== Protein content of depleted vitreous humor from human eyes with idiopathic epiretinal membrane ==

Vitreous humor was collected at the start of vitrectomy from patients operated on for an idiopathic epiretinal membrane. An epiretinal membrane is a thin fibrous sheet that forms on the retinal surface and blurs central vision. Before digestion and label-free mass spectrometry, the most abundant plasma-type proteins were removed with a depletion column. These eyes served as the comparison group for proliferative diabetic retinopathy and macular degeneration, but they are diseased eyes, not healthy ones.

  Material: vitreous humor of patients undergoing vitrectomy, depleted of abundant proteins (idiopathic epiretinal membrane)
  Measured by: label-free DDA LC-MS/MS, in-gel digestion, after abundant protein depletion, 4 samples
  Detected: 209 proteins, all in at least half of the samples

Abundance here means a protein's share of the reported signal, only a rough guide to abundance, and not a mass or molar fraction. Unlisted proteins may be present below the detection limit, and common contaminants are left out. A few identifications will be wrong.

  C3 – Complement C3 — 8.6%
  SERPINF1 – Pigment epithelium-derived factor — 5.5%
  C4B – Complement C4-B — 5%
  RBP3 – Retinol-binding protein 3 — 4.4%
  TTR – Transthyretin — 4.3%
  CP – Ceruloplasmin — 3.9%
  HPX – Hemopexin — 3.6%
  CLU – Clusterin — 3.3%
  GC – Vitamin D-binding protein — 3.1%
  SERPINA3 – Alpha-1-antichymotrypsin — 2.6%
  PTGDS – Prostaglandin-H2 D-isomerase — 2.4%
  SERPINC1 – Antithrombin-III — 2.2%
  SERPING1 – Plasma protease C1 inhibitor — 2.2%
  A1BG – Alpha-1B-glycoprotein — 1.9%
  CFB – Complement factor B — 1.6%
  CTSD – Cathepsin D — 1.5%
  GSN – Gelsolin — 1.5%
  APOA4 – Apolipoprotein A-IV — 1.1%
  AGT – Angiotensinogen — 1%
  CLSTN1 – Calsyntenin-1 — 0.87%
  AHSG – Alpha-2-HS-glycoprotein — 0.87%
  KNG1 – Kininogen-1 — 0.81%
  AZGP1 – Zinc-alpha-2-glycoprotein — 0.81%
  APOE – Apolipoprotein E — 0.8%
  GPX3 – Glutathione peroxidase 3 — 0.78%
  LRG1 – Leucine-rich alpha-2-glycoprotein — 0.62%
  APLP2 – Amyloid beta precursor like protein 2 — 0.61%
  FCGBP – IgGFc-binding protein — 0.55%
  ITIH4 – Inter-alpha-trypsin inhibitor heavy chain H4 — 0.54%
  PLG – Plasminogen — 0.49%
  DKK3 – Dickkopf-related protein 3 — 0.48%
  HRG – Histidine-rich glycoprotein — 0.46%
  APOH – Beta-2-glycoprotein 1 — 0.46%
  OPTC – Opticin — 0.43%
  RBP4 – Retinol-binding protein 4 — 0.43%
  CPE – Carboxypeptidase E — 0.42%
  F2 – Prothrombin — 0.42%
  AFM – Afamin — 0.4%
  CFI – Complement factor I — 0.39%
  ENPP2 – Autotaxin — 0.38%
  ITIH2 – Inter-alpha-trypsin inhibitor heavy chain H2 — 0.36%
  C9 – Complement component C9 — 0.35%
  VTN – Vitronectin — 0.33%
  CFH – Complement factor H — 0.32%
  SERPINF2 – Alpha-2-antiplasmin — 0.32%
  ITIH1 – Inter-alpha-trypsin inhibitor heavy chain H1 — 0.32%
  SERPIND1 – Heparin cofactor 2 — 0.32%
  CST3 – Cystatin-C — 0.29%
  CHI3L1 – Chitinase-3-like protein 1 — 0.28%
  SERPINA6 – Corticosteroid-binding globulin — 0.25%
  AMBP – Protein AMBP — 0.25%
  EFEMP1 – EGF-containing fibulin-like extracellular matrix protein 1 — 0.25%
  WIF1 – Wnt inhibitory factor 1 — 0.24%
  SERPINA4 – Kallistatin — 0.24%
  C5 – Complement C5 — 0.24%
  VCAN – Versican core protein — 0.23%
  LUM – Lumican — 0.22%
  B4GAT1 – Beta-1,4-glucuronyltransferase 1 — 0.22%
  ITIH5 – Inter-alpha-trypsin inhibitor heavy chain H5 — 0.21%
  FRZB – Secreted frizzled-related protein 3 — 0.2%
  SERPINA7 – Thyroxine-binding globulin — 0.2%
  SPON1 – Spondin-1 — 0.2%
  APP – Amyloid-beta precursor protein — 0.19%
  SPARCL1 – SPARC-like protein 1 — 0.19%
  TPP1 – Tripeptidyl-peptidase 1 — 0.16%
  C4A – Complement C4-A — 0.16%
  BTD – Biotinidase — 0.14%
  SERPINA5 – Plasma serine protease inhibitor — 0.14%
  PGLYRP2 – N-acetylmuramoyl-L-alanine amidase — 0.14%
  SEMA7A – Semaphorin-7A — 0.13%
  SOD3 – Extracellular superoxide dismutase [Cu-Zn] — 0.12%
  RS1 – Retinoschisin — 0.12%
  C2 – Complement C2 — 0.12%
  SPP1 – Osteopontin — 0.11%
  F12 – Coagulation factor XII — 0.11%
  CD14 – Monocyte differentiation antigen CD14 — 0.11%
  CRTAC1 – Cartilage acidic protein 1 — 0.1%
  APLP1 – Amyloid beta precursor like protein 1 — 0.1%
  C8G – Complement component C8 gamma chain — 0.1%
  SERPINI1 – Neuroserpin — 0.098%
  C7 – Complement component C7 — 0.088%
  IGHG1 – Immunoglobulin gamma-1 heavy chain — 0.087%
  C1S – Complement C1s subcomponent — 0.085%
  CLEC3B – Tetranectin — 0.083%
  NRCAM – Neuronal cell adhesion molecule — 0.083%
  C1QC – Complement C1q subcomponent subunit C — 0.08%
  NPC2 – NPC intracellular cholesterol transporter 2 — 0.08%
  APOD – Apolipoprotein D — 0.078%
  PROS1 – Vitamin K-dependent protein S — 0.078%
  ABI3BP – Target of Nesh-SH3 — 0.077%
  C8A – Complement component C8 alpha chain — 0.074%
  C1QB – Complement C1q subcomponent subunit B — 0.072%
  CFD – Complement factor D — 0.071%
  PON1 – Serum paraoxonase/arylesterase 1 — 0.069%
  APOA2 – Apolipoprotein A-II — 0.069%
  CFHR1 – Complement factor H-related protein 1 — 0.064%
  FAM3C – Protein FAM3C — 0.063%
  MYOC – Myocilin — 0.061%
  OAF – Out at first protein homolog — 0.059%
  SPOCK1 – Testican-1 — 0.059%
  C1R – Complement C1r subcomponent — 0.055%
  FBLN1 – Fibulin-1 — 0.055%
  NRXN3 – Neurexin-3 — 0.055%
  IGFALS – Insulin-like growth factor-binding protein complex acid labile subunit — 0.055%
  NCAM1 – Neural cell adhesion molecule 1 — 0.054%
  C8B – Complement component C8 beta chain — 0.052%
  DPP7 – Dipeptidyl peptidase 2 — 0.052%
  IGFBP7 – Insulin-like growth factor-binding protein 7 — 0.051%
  VASN – Vasorin — 0.05%
  FSTL1 – Follistatin-related protein 1 — 0.05%
  COL2A1 – Collagen alpha-1(II) chain — 0.05%
  LRP2 – Low-density lipoprotein receptor-related protein 2 — 0.048%
  OMG – Oligodendrocyte-myelin glycoprotein — 0.048%
  LGALS3BP – Galectin-3-binding protein — 0.046%
  GNS – N-acetylglucosamine-6-sulfatase — 0.046%
  LSAMP – Limbic system-associated membrane protein — 0.046%
  IGHA1 – Immunoglobulin heavy constant alpha 1 — 0.045%
  NCAN – Neurocan core protein — 0.044%
  CNTN1 – Contactin-1 — 0.041%
  CHL1 – Neural cell adhesion molecule L1-like protein — 0.041%
  ACTG1/ACTB/ACTG2/… – Actin, cytoplasmic 2 — 0.04%
  QSOX1 – Sulfhydryl oxidase 1 — 0.039%
  TIMP2 – Metalloproteinase inhibitor 2 — 0.039%
  CPB2 – Carboxypeptidase B2 — 0.038%
  PEBP4 – Phosphatidylethanolamine-binding protein 4 — 0.037%
  HABP2 – Factor VII-activating protease — 0.037%
  IGKC – Immunoglobulin kappa constant — 0.037%
  ATP6AP1 – V-type proton ATPase subunit S1 — 0.035%
  FSTL5 – Follistatin-related protein 5 — 0.035%
  A2M – Alpha-2-macroglobulin — 0.034%
  PLTP – Phospholipid transfer protein — 0.034%
  CTSZ – Cathepsin Z — 0.033%
  C6 – Complement component C6 — 0.033%
  CDH2 – Cadherin-2 — 0.032%
  ORM1 – Alpha-1-acid glycoprotein 1 — 0.032%
  ASAH1 – Acid ceramidase — 0.032%
  HEXA – Beta-hexosaminidase subunit alpha — 0.03%
  ATRN – Attractin — 0.03%
  KLKB1 – Plasma kallikrein — 0.03%
  CTSB – Cathepsin B — 0.029%
  COL18A1 – Collagen alpha-1(XVIII) chain — 0.029%
  AGA – N(4)-(beta-N-acetylglucosaminyl)-L-asparaginase — 0.029%
  ZFR – Zinc finger RNA-binding protein — 0.028%
  PAPPA2 – Pappalysin-2 — 0.027%
  NTM – Neurotrimin — 0.026%
  IL6ST – Interleukin-6 receptor subunit beta — 0.026%
  COL6A1 – Collagen alpha-1(VI) chain — 0.026%
  SEZ6 – Seizure protein 6 homolog — 0.025%
  CNDP1 – Beta-Ala-His dipeptidase — 0.025%
  HEXB – Beta-hexosaminidase subunit beta — 0.025%
  FN1 – Fibronectin — 0.025%
  ITIH3 – Inter-alpha-trypsin inhibitor heavy chain H3 — 0.025%
  C1QTNF3 – Complement C1q tumor necrosis factor-related protein 3 — 0.024%
  PSAP – Prosaposin — 0.024%
  CTSL – Procathepsin L — 0.023%
  HSPG2 – Basement membrane-specific heparan sulfate proteoglycan core protein — 0.023%
  SPARC – SPARC — 0.023%
  GGH – Gamma-glutamyl hydrolase — 0.022%
  ECM1 – Extracellular matrix protein 1 — 0.022%
  CPAMD8 – C3 and PZP-like alpha-2-macroglobulin domain-containing protein 8 — 0.022%
  CADM1 – Cell adhesion molecule 1 — 0.021%
  B2M – Beta-2-microglobulin — 0.02%
  PTPRZ1 – Receptor-type tyrosine-protein phosphatase zeta — 0.02%
  IDS – Iduronate 2-sulfatase — 0.02%
  RARRES2 – Retinoic acid receptor responder protein 2 — 0.019%
  SEMA4B – Semaphorin-4B — 0.018%
  GAPDH – Glyceraldehyde-3-phosphate dehydrogenase — 0.018%
  TIMP1 – Metalloproteinase inhibitor 1 — 0.017%
  BCAN – Brevican core protein — 0.017%
  IGFBP6 – Insulin-like growth factor-binding protein 6 — 0.016%
  TNR – Tenascin-R — 0.016%
  APCS – Serum amyloid P-component — 0.016%
  CPN2 – Carboxypeptidase N subunit 2 — 0.016%
  TGFBI – Transforming growth factor-beta-induced protein ig-h3 — 0.016%
  QPCT – Glutaminyl-peptide cyclotransferase — 0.015%
  SIAE – Sialate O-acetylesterase — 0.015%
  CREG1 – Protein CREG1 — 0.012%
  FGG – Fibrinogen gamma chain — 0.012%
  SOD1 – Superoxide dismutase [Cu-Zn] — 0.012%
  CALR – Calreticulin — 0.012%
  IGLC3/IGLC2/IGLC1/… – Immunoglobulin lambda constant 3 — 0.012%
  CPQ – Carboxypeptidase Q — 0.012%
  SELENOP – Selenoprotein P — 0.011%
  PLD3 – 5'-3' exonuclease PLD3 — 0.01%
  NEU1 – Sialidase-1 — 0.0098%
  SERPINE3 – Serpin E3 — 0.0095%
  TPI1 – Triosephosphate isomerase — 0.0092%
  CLN5 – Bis(monoacylglycero)phosphate synthase CLN5 — 0.0092%
  MMP2 – 72 kDa type IV collagenase — 0.0089%
  ATP6AP2 – Renin receptor — 0.0087%
  HAPLN3 – Hyaluronan and proteoglycan link protein 3 — 0.0084%
  IGHG2 – Immunoglobulin heavy constant gamma 2 — 0.0078%
  NEO1 – Neogenin — 0.0077%
  DAG1 – Dystroglycan 1 — 0.0076%
  ORM2 – Alpha-1-acid glycoprotein 2 — 0.007%
  OLFM1 – Noelin — 0.0066%
  PAM – Peptidyl-glycine alpha-amidating monooxygenase — 0.0066%
  PTPRS – Receptor-type tyrosine-protein phosphatase S — 0.0064%
  CTSF – Cathepsin F — 0.0063%
  F10 – Coagulation factor X — 0.0057%
  GM2A – Ganglioside GM2 activator — 0.0054%
  TNC – Tenascin — 0.005%
  PLBD2 – Putative phospholipase B-like 2 — 0.0047%
  PAPLN – Papilin — 0.0038%
  HTRA1 – Serine protease HTRA1 — 0.0035%
  F5 – Coagulation factor V — 0.0028%
  FGB – Fibrinogen beta chain — 0.0027%
  FGA – Fibrinogen alpha chain — 0.0024%
  SDF4 – 45 kDa calcium-binding protein — 0.0024%

Plasma-derived proteins such as complement C3, C4-B, hemopexin and ceruloplasmin rank high, next to proteins typical of the eye, including pigment epithelium-derived factor, interphotoreceptor retinol-binding protein (RBP3), transthyretin, prostaglandin D synthase and opticin. Values are each protein's share of the total signal in the sample, not absolute amounts. The ranking reflects a depleted sample, so proteins partly captured by the column may sit lower than in untreated vitreous.